**Arg-Trp**

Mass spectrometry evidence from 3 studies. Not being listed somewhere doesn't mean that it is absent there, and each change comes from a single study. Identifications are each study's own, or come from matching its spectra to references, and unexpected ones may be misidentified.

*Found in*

cultured cells (Eggerthella lenta) — 1 study
cultured cells (Fusobacterium nucleatum) — 1 study
jejunum lumen (Homo sapiens) — 1 study
small intestine lumen (microbial community with Homo sapiens) — 1 study
stool (microbial community with Homo sapiens) — 1 study

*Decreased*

anaerobic liquid cultures of Eggerthella lenta (cells and medium) | 48 h vs 6 h of growth in Mega-R medium | 2.1× (n=3)